Poly(I:C) stimulation of cultured human bronchial epithelial cells from asthma patients after inhaled budesonide

Airway epithelial cells were brushed from adults with asthma after a period of inhaled budesonide treatment, expanded in culture, and exposed to poly(I:C) or left unstimulated. Poly(I:C) is a synthetic double-stranded RNA that mimics viral replication intermediates and triggers interferon signalling through TLR3, RIG-I and MDA5. The budesonide was taken by the patients and was not added to the cultures.

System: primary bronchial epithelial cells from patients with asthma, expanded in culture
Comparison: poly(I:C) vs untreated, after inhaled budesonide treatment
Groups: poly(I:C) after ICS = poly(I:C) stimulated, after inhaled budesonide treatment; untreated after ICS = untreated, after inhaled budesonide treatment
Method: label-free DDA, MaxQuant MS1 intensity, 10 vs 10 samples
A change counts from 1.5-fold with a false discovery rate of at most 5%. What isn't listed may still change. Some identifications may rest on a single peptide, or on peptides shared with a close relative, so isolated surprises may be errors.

Of 1889 proteins tested, 1 was higher and none lower in “poly(I:C) after ICS” than in “untreated after ICS”.

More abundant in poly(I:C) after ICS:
MX1 (Interferon-induced GTP-binding protein Mx1) [P20591]: 25×, 9/9 agree.

The protein that rose, MX1, is a classic interferon-stimulated antiviral GTPase and a standard readout of type I and III interferon signalling. Its large fold change reflects a very low level in unstimulated cells.